PPIL1 Peptidyl-prolyl cis-trans isomerase-like 1 in Homo sapiens (entries 1 to 287 of 861)

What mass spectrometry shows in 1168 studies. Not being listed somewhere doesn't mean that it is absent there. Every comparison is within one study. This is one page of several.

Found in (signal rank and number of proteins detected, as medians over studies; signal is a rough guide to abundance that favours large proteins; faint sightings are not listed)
  telencephalic organoids: no. 300 of 5900 (1 study)
  neurons: no. 300 of 5800 (1 study)
  double-positive cells: no. 330 of 5800 (1 study)
  endothelial colony forming cells: no. 560 of 8300 (1 study)
  SK-MEL-147 cells: no. 660 of 8000 (1 study)
  osteosarcoma cells: no. 640 of 7100 (1 study)
  LP-1 cells: no. 690 of 8100 (1 study)
  143B cells: no. 550 of 4500 (1 study)
  NBL-S cells: no. 510 of 3900 (1 study)
  iPSC-derived midbrain progenitor cells: no. 700 of 6700 (1 study)
  neural stem cells: no. 820 of 8400 (2 studies, 810 to 820)
  neural progenitor cells: no. 730 of 6500 (4 studies, 320 to 1700)
  iPSC-derived midbrain dopaminergic neurons: no. 750 of 6800 (2 studies, 550 to 960)
  HEL cells: no. 680 of 5500 (1 study)
  OMM2.5 cells: no. 540 of 3400 (1 study)
  293T cells (Homo sapiens with Severe acute respiratory syndrome coronavirus 2): no. 810 of 7600 (1 study)
  NCI-H1975 cells: no. 840 of 7900 (1 study)
  HEK293 Flp-In cells: no. 870 of 8400 (1 study)
  ERα-CALUX cells: no. 660 of 4700 (1 study)
  Flp-In 293 cells: no. 860 of 7700 (1 study)
  NLF cells: no. 600 of 3600 (1 study)
  pluripotent stem cells: no. 770 of 5600 (1 study)
  SK-MEL-2 cells: no. 830 of 6600 (1 study)
  iPSC-derived cardiomyocyte differentiation culture: no. 690 of 4400 (1 study)
  NCI-H2030 cells: no. 800 of 5600 (2 studies, 690 to 900)
  JeKo-1 cells: no. 790 of 5500 (1 study)
  Merkel cell carcinoma xenograft tumor (Homo sapiens with Mus musculus): no. 1100 of 11000 (1 study)
  OPM-2 cells: no. 990 of 8100 (1 study)
  imBMEP-A cells: no. 650 of 3500 (1 study)
  SK-N-BE(2)-C cells: no. 760 of 4700 (1 study)
  U1 cells (Homo sapiens with Human immunodeficiency virus 1): no. 890 of 6400 (1 study)
  stem cell-derived islets: no. 770 of 4700 (1 study)
  differentiated neural progenitor cells: no. 880 of 5900 (1 study)
  EGI-1 cells: no. 880 of 5800 (1 study)
  K562 cells: no. 910 of 6000 (22 studies, middle half 650 to 1600)
  SEM cells: no. 1100 of 8100 (1 study)
  head and neck squamous cell carcinoma tumor: no. 1100 of 9200 (1 study)
  MAST109 cells: no. 1100 of 8700 (1 study)
  trophectoderm-like cells: no. 1100 of 8600 (1 study)
  mobilized peripheral blood CD34+ cells: no. 1100 of 8300 (1 study)
  LPS141 cells: no. 1000 of 6600 (1 study)
  BLM cells: no. 1100 of 7700 (1 study)
  T-REx-293 cells: no. 1100 of 7100 (2 studies, 1000 to 1100)
  H460 cells: no. 880 of 4800 (2 studies, 520 to 1200)
  HCC1937 cells: no. 810 of 4100 (1 study)
  frontal lobe: no. 700 of 3000 (1 study)
  CuFi-5 cells: no. 780 of 3700 (1 study)
  neural retina: no. 370 of 810 (1 study)
  induced neurons: no. 1000 of 5900 (5 studies, 720 to 1600)
  iPSC-derived dopaminergic neurons: no. 1200 of 8800 (1 study)
  hematopoietic stem cells: no. 780 of 3500 (1 study)
  LS180 cells: no. 1400 of 11000 (1 study)
  HAP1 cells: no. 1100 of 7100 (11 studies, middle half 1100 to 1500)
  GSC456 glioblastoma stem cells: no. 1100 of 7000 (1 study)
  embryoid bodies: no. 1200 of 7200 (1 study)
  giant cell tumor of bone cells: no. 1200 of 7000 (1 study)
  lung adenocarcinoma cells: no. 1200 of 7100 (2 studies, 530 to 1800)
  teratoma: no. 810 of 3400 (1 study)
  neural stem cell spheroids: no. 720 of 2600 (1 study)
  iPSC-derived neurons: no. 1200 of 6800 (6 studies, 840 to 3200)
  right atrial appendage: no. 890 of 3900 (1 study)
  RCC4 cells: no. 1100 of 6300 (1 study)
  Mast97 cells: no. 1300 of 8700 (1 study)
  SK-MEL-239 cells: no. 970 of 4700 (1 study)
  leukemic stem/progenitor cells: no. 1300 of 7800 (1 study)
  cardiac organoids: no. 1000 of 5200 (2 studies, 800 to 1300)
  colon cancer cells: no. 1100 of 6100 (1 study)
  H9 embryonic stem cells: no. 970 of 4600 (1 study)
  Jurkat cells: no. 1100 of 5600 (19 studies, middle half 870 to 1900)
  BEAS-2B cells: no. 1100 of 5100 (2 studies, 1000 to 1100)
  H1688 cells: no. 680 of 2200 (1 study)
  iPSC-derived cardiomyocytes: no. 1000 of 4600 (8 studies, middle half 920 to 1900)
  JHOC-5 cells: no. 1200 of 6900 (2 studies, 1100 to 1400)
  A549-ACE2 cells (Homo sapiens with Severe acute respiratory syndrome-related coronavirus): no. 1100 of 5700 (1 study)
  anterior lens capsule: no. 1100 of 5500 (1 study)
  LUHMES cells: no. 1000 of 4700 (2 studies, 1000 to 1100)
  DAOY cells: no. 1200 of 5900 (2 studies, 710 to 1600)
  HEK293T cells (Homo sapiens with Severe acute respiratory syndrome coronavirus 2): no. 1100 of 5200 (1 study)
  Calu-3 cells: no. 1300 of 7400 (2 studies, 1100 to 1500)
  QBI-293 cells: no. 1300 of 7000 (1 study)
  Huh7 xenograft tumor (Homo sapiens with Mus musculus): no. 1000 of 4400 (1 study)
  SK-N-BE(2) cells: no. 1200 of 6600 (2 studies, 990 to 1500)
  LGG275 astrocytoma cells: no. 1100 of 5300 (1 study)
  bone marrow mesenchymal stem cells: no. 1300 of 7100 (1 study)
  CD4+ CAR-T cells: no. 1100 of 5100 (1 study)
  HEK293T cells: no. 1100 of 5300 (46 studies, middle half 720 to 1500)
  OCI cells: no. 830 of 2900 (1 study)
  gastric cancer cell lines: no. 1300 of 7500 (1 study)
  SH-SY5Y cells: no. 1300 of 7300 (14 studies, middle half 930 to 1600)
  HepG2 cells: no. 1200 of 6000 (20 studies, middle half 960 to 1600)
  interventricular septum: no. 1100 of 5400 (1 study)
  OVCAR-3 cells: no. 1300 of 7300 (3 studies, 660 to 2200)
  SKOV3-IP1 cells: no. 1200 of 6300 (1 study)
  HEK293T cells (Homo sapiens with Human immunodeficiency virus 1): no. 470 of 890 (1 study)
  skin tumor: no. 1300 of 6500 (1 study)
  BE(2)-C cells: no. 1200 of 5400 (2 studies, 1000 to 1300)
  Huh7 cells: no. 1400 of 7300 (10 studies, middle half 1100 to 1500)
  KCNR cells: no. 1500 of 8700 (1 study)
  Huh7 cells (Homo sapiens with Severe acute respiratory syndrome coronavirus 2): no. 1200 of 5900 (2 studies)
  A431 cells: no. 1200 of 6200 (4 studies, 980 to 1300)
  Calu-3 cells (Homo sapiens with Severe acute respiratory syndrome coronavirus 2): no. 1400 of 7400 (3 studies, 1100 to 2000)
  KG-1 cells: no. 1200 of 6000 (1 study)
  lymphoma cell lines: no. 1500 of 9100 (1 study)
  EBC-1 cells: no. 1100 of 5000 (2 studies, 670 to 1600)
  HT-1080 cells: no. 1100 of 5000 (5 studies, 910 to 2000)
  heart: no. 1000 of 4200 (3 studies, 920 to 1600)
  HEK293 cells: no. 1200 of 6000 (45 studies, middle half 950 to 1500)
  pelvis: no. 1200 of 5400 (1 study)
  prostate cancer cells: no. 1500 of 8400 (2 studies, 1000 to 1900)
  CD4+ T cells: no. 1200 of 5200 (4 studies, 720 to 1400)
  prostate cancer organoids: no. 1400 of 7100 (1 study)
  iPSC-derived myoblasts: no. 1200 of 5700 (1 study)
  HPDE cells: no. 810 of 2500 (1 study)
  ALL-SIL cells: no. 930 of 3300 (1 study)
  Expi293F cells: no. 940 of 3400 (1 study)
  left ventricle: no. 1200 of 5000 (5 studies, 1000 to 1500)
  testis: no. 1200 of 5700 (1 study)
  H1299 cells: no. 1400 of 7300 (3 studies, 1300 to 1400)
  HBEC3-KT cells: no. 1100 of 4600 (1 study)
  lung endothelial cells: no. 1500 of 8500 (1 study)
  N/TERT-1 keratinocytes: no. 1400 of 6900 (1 study)
  HFFF2 cells (Homo sapiens with Human betaherpesvirus 5): no. 1400 of 6800 (1 study)
  induced pluripotent stem cells: no. 1400 of 7200 (19 studies, middle half 1000 to 2600)
  peripheral blood leukocytes: no. 1100 of 4100 (1 study)
  kidney endothelial cells: no. 1600 of 8500 (1 study)
  KARPAS-45 cells: no. 980 of 3400 (1 study)
  embryonic stem cells: no. 1400 of 7100 (6 studies, 820 to 3000)
  bone marrow plasma cells: no. 1200 of 4900 (2 studies)
  H441 cells: no. 1500 of 7600 (3 studies, 1100 to 3800)
  RPMI-8226 cells: no. 1200 of 4900 (3 studies, 1000 to 1500)
  Ewing sarcoma cells: no. 1500 of 7300 (1 study)
  OECM-1 cells: no. 1400 of 6700 (1 study)
  SW1463 cells: no. 1600 of 8600 (1 study)
  cerebral organoids: no. 1300 of 6100 (7 studies, 810 to 2100)
  brain endothelial cells: no. 1600 of 8500 (1 study)
  cervical squamous cell carcinoma cells: no. 1400 of 6300 (1 study)
  OVSAHO cells: no. 1200 of 5000 (1 study)
  293T cells: no. 1300 of 5400 (2 studies, 820 to 1700)
  kidney tubular epithelial cells: no. 1700 of 9200 (1 study)
  WM239A cells: no. 1500 of 7200 (1 study)
  Panc-1 cells: no. 1300 of 5600 (8 studies, middle half 1000 to 1400)
  SUIT-2 cells: no. 870 of 2500 (1 study)
  LNCaP cells: no. 1400 of 6300 (5 studies, 1300 to 1400)
  NCI-H660 cells: no. 1700 of 9500 (1 study)
  Huh7 cells (Homo sapiens with MERS coronavirus): no. 1500 of 6900 (1 study)
  Kasumi-1 cells: no. 1200 of 5000 (2 studies, 810 to 1700)
  IMR-32 cells: no. 990 of 3200 (1 study)
  blood outgrowth endothelial cells: no. 1600 of 8300 (1 study)
  brain organoids (Homo sapiens with Oropouche virus): no. 1300 of 5200 (1 study)
  H1975 cells: no. 970 of 3000 (1 study)
  LX-2 cells: no. 1500 of 7300 (2 studies, 1200 to 1800)
  K029A cells: no. 1400 of 6600 (1 study)
  CD4+CCR6+ T cells: no. 1200 of 5000 (1 study)
  CCRF-CEM cells: no. 1100 of 3600 (1 study)
  epidermis of skin equivalent: no. 1100 of 3700 (1 study)
  SaOS-2 cells: no. 1300 of 5400 (2 studies, 1000 to 1600)
  SK-N-SH cells (Homo sapiens with Severe acute respiratory syndrome coronavirus 2): no. 1200 of 4600 (1 study)
  SW48 cells: no. 1000 of 3400 (1 study)
  cartilage chondrocytes: no. 1000 of 3100 (1 study)
  RPTEC/TERT1 cells: no. 1000 of 3300 (2 studies, 960 to 1100)
  pancreatic duct-like organoids: no. 1300 of 5200 (2 studies, 840 to 1800)
  cardiac endothelial cells: no. 1700 of 8400 (1 study)
  SW620 cells: no. 1500 of 6700 (4 studies, 860 to 1900)
  liver endothelial cells: no. 1700 of 8400 (1 study)
  acute myeloid leukemia cells: no. 1200 of 4300 (1 study)
  HCT-15 cells: no. 1400 of 5900 (2 studies, 840 to 1900)
  PEER cells: no. 1100 of 3400 (1 study)
  BT40 cells: no. 1200 of 4600 (1 study)
  HMy2.C1R cells: no. 1600 of 7700 (1 study)
  MDA-MB-231 cells: no. 1200 of 4600 (36 studies, middle half 1000 to 1500)
  heart left ventricle: no. 1200 of 4300 (4 studies, 660 to 1300)
  blood: no. 860 of 2200 (2 studies, 650 to 1100)
  HSB-2 cells: no. 1100 of 3300 (1 study)
  IGROV1 cells: no. 1300 of 5200 (1 study)
  SK-OV-3 cells: no. 1200 of 4400 (4 studies, 1000 to 1500)
  AC16 cells: no. 1500 of 6500 (2 studies, 1300 to 1700)
  HUVEC: no. 1500 of 6300 (6 studies, 1300 to 1900)
  differentiated SH-SY5Y cells: no. 680 of 1300 (1 study)
  umbilical vein endothelial cells: no. 1400 of 5600 (4 studies, 1100 to 4500)
  SeAx cells: no. 1100 of 3500 (1 study)
  P12-ICHIKAWA cells: no. 1100 of 3300 (1 study)
  HGEK-16 gingival keratinocytes (Homo sapiens with Aggregatibacter aphrophilus with Aggregatibacter actinomycetemcomitans): no. 1100 of 3300 (1 study)
  brainstem organoids: no. 1000 of 3000 (1 study)
  LOUCY cells: no. 1100 of 3600 (1 study)
  C3A cells: no. 1100 of 3400 (1 study)
  right atrium: no. 1400 of 5200 (2 studies, 1300 to 1500)
  MOLT-4 cells: no. 1400 of 5600 (2 studies, 1300 to 1500)
  MDA-MB-415 cells: no. 1200 of 4000 (1 study)
  A375R cells: no. 1400 of 5600 (1 study)
  iPSC-derived cardiac cells: no. 1600 of 6800 (1 study)
  articular chondrocytes: no. 1600 of 7200 (1 study)
  left atrium: no. 1400 of 5300 (1 study)
  LN-18 cells: no. 910 of 2300 (1 study)
  MD55A3 cells: no. 1700 of 7700 (1 study)
  glioma stem cells: no. 1600 of 7000 (3 studies, 1400 to 2000)
  HepAD38 cells: no. 1300 of 4400 (1 study)
  KMS-34 cells: no. 1300 of 4700 (1 study)
  iPSC-derived retinal pigment epithelium: no. 1700 of 7600 (1 study)
  HK-2 cells: no. 1300 of 4600 (2 studies, 740 to 1900)
  nasal epithelium ALI culture: no. 1300 of 4300 (1 study)
  iPSC-derived astrocytes (Homo sapiens with JC polyomavirus): no. 1700 of 7600 (1 study)
  pancreatic neuroendocrine neoplasm: no. 1600 of 7000 (1 study)
  PC-3 cells: no. 1600 of 6600 (8 studies, middle half 1300 to 1800)
  A549 cells (Homo sapiens with Severe acute respiratory syndrome coronavirus 2): no. 1200 of 4100 (4 studies, 1100 to 1500)
  middle temporal gyrus: no. 1100 of 3200 (1 study)
  SiHa cells (Homo sapiens with Human papillomavirus type 16): no. 1200 of 3900 (1 study)
  nasal epithelium ALI culture (Homo sapiens with Severe acute respiratory syndrome coronavirus 2): no. 1300 of 4300 (1 study)
  choroid plexus organoids: no. 1600 of 6300 (1 study)
  pluripotent stem cell-derived neurons: no. 1300 of 4100 (1 study)
  HGEK-16 gingival keratinocytes (Homo sapiens with Aggregatibacter actinomycetemcomitans): no. 1100 of 3300 (1 study)
  U937 cells: no. 1500 of 5400 (6 studies, 850 to 2000)
  WM-266-4 cells: no. 980 of 2500 (1 study)
  EA.hy926 cells: no. 1800 of 7900 (2 studies, 1700 to 1900)
  A673 cells: no. 1500 of 5900 (2 studies, 1300 to 1700)
  chronic lymphocytic leukemia cells: no. 1300 of 4000 (2 studies, 1000 to 1500)
  SK-HEP-1 cells: no. 1200 of 3600 (1 study)
  A549 cells (Homo sapiens with Influenza A virus): no. 1700 of 7100 (4 studies, 1000 to 1800)
  HEK293A cells: no. 1300 of 4400 (1 study)
  sensorimotor cortex: no. 1100 of 3200 (1 study)
  U251 cells: no. 1600 of 6600 (2 studies, 1100 to 2200)
  iPSC-derived neural cells: no. 1800 of 8300 (1 study)
  1321N1 cells: no. 2100 of 11000 (1 study)
  exocrine pancreas: no. 1500 of 5800 (2 studies, 1500 to 1600)
  HGEK-16 gingival keratinocytes (Homo sapiens with Aggregatibacter aphrophilus): no. 1200 of 3300 (1 study)
  Huh1 cells: no. 1600 of 5900 (2 studies, 1100 to 2000)
  Flp-In T-REx 293 cells: no. 1900 of 8300 (1 study)
  bronchoalveolar lavage fluid: no. 1200 of 3200 (2 studies, 800 to 1500)
  Ramos cells: no. 1400 of 4500 (5 studies, 840 to 2100)
  ECRF24 cells: no. 1200 of 3300 (1 study)
  T-ALL cells: no. 1400 of 4800 (2 studies, 720 to 2100)
  retinal pigment epithelium: no. 1700 of 7100 (1 study)
  trophoblast stem cells: no. 1500 of 5200 (2 studies, 940 to 2000)
  SNU-387 cells: no. 1600 of 6300 (2 studies, 1000 to 2200)
  HK-2 cells (Homo sapiens with Severe acute respiratory syndrome coronavirus 2): no. 1400 of 4300 (1 study)
  451Lu cells: no. 1300 of 4000 (1 study)
  memory T cells: no. 1500 of 5500 (1 study)
  skull: no. 1300 of 4200 (2 studies, 1100 to 1500)
  SUP-T1 cells: no. 1100 of 2700 (2 studies, 1000 to 1200)
  pericytes (Homo sapiens with Severe acute respiratory syndrome coronavirus 2): no. 1700 of 6500 (1 study)
  HGEK-16 gingival keratinocytes: no. 1200 of 3100 (1 study)
  ES-2 cells: no. 1500 of 4800 (1 study)
  MKN cells: no. 990 of 2200 (1 study)
  MCF-7 cells: no. 1400 of 4700 (29 studies, middle half 1100 to 1700)
  THP-1 cells: no. 1600 of 5900 (13 studies, middle half 1100 to 1800)
  fibroblasts (Homo sapiens with Murine respirovirus): no. 1800 of 7300 (1 study)
  microglia: no. 1800 of 7200 (1 study)
  germinal vesicle oocytes: no. 1600 of 6000 (1 study)
  OV231 cells: no. 1800 of 7200 (1 study)
  colon organoids: no. 1800 of 7500 (1 study)
  A431/CCKBR cells: no. 1200 of 3500 (1 study)
  THP-1 cells (Homo sapiens with Mycobacterium marinum): no. 1200 of 3100 (1 study)
  pancreatic tumor: no. 1500 of 5100 (4 studies, 1400 to 2100)
  kidney organoids: no. 1300 of 3800 (2 studies, 900 to 1700)
  substantia nigra: no. 1500 of 5000 (2 studies, 1200 to 1800)
  pericytes (Homo sapiens with Human immunodeficiency virus 1 with Severe acute respiratory syndrome coronavirus 2): no. 1700 of 6500 (1 study)
  HaCaT cells (Homo sapiens with Human alphaherpesvirus 1): no. 1600 of 5800 (1 study)
  luminal progenitor cells: no. 1600 of 5800 (1 study)
  Panc 10.05 cells: no. 1600 of 5500 (1 study)
  osteoblasts: no. 1800 of 7100 (1 study)
  mesangial cells: no. 1800 of 6800 (1 study)
  SUM159PT cells: no. 1600 of 5600 (5 studies, 950 to 3000)
  UT-7 cells: no. 1600 of 5900 (1 study)
  AC16 cells (Homo sapiens with Severe acute respiratory syndrome coronavirus 2): no. 1400 of 4400 (1 study)
  KURAMOCHI cells: no. 1500 of 5100 (1 study)
  SK-N-BE(2) cells (Homo sapiens with Human alphaherpesvirus 3): no. 1600 of 5600 (1 study)
  neuroblastoma cells: no. 1300 of 3800 (1 study)
  MEG-01 cells: no. 1800 of 7300 (2 studies, 940 to 2700)
  OMM2.3 cells: no. 1200 of 3300 (1 study)
  naive pluripotent stem cells: no. 1400 of 4300 (1 study)
  glioblastoma cells: no. 1700 of 6400 (5 studies, 1000 to 2900)
  ReN-derived astrocytes: no. 1000 of 2300 (1 study)
  MOLT-16 cells: no. 1300 of 3400 (1 study)
  left atrial appendage: no. 1000 of 2200 (1 study)
  ovarian tumor: no. 1900 of 7300 (3 studies, 1800 to 1900)
  RERF-LC-KJ cells: no. 1200 of 3300 (1 study)
  HPB-ALL cells: no. 1200 of 3200 (1 study)
  A549 cells: no. 1700 of 6300 (25 studies, middle half 1300 to 2100)
  Caki-2 cells: no. 1200 of 3300 (1 study)
  LNCaP-abl cells: no. 940 of 1900 (1 study)
  naive T cells: no. 1600 of 5400 (1 study)
  glioblastoma primary cells: no. 1200 of 3200 (1 study)
  pericytes: no. 1800 of 6500 (1 study)
  BPH1 cells: no. 880 of 1600 (1 study)
  HCT116 cells: no. 1600 of 5400 (31 studies, middle half 1400 to 2100)
  SK-MEL-28 cells: no. 1800 of 7000 (2 studies, 1500 to 2100)
  induced regulatory T cells: no. 1300 of 3500 (1 study)
  KBM-7 cells: no. 1900 of 7500 (1 study)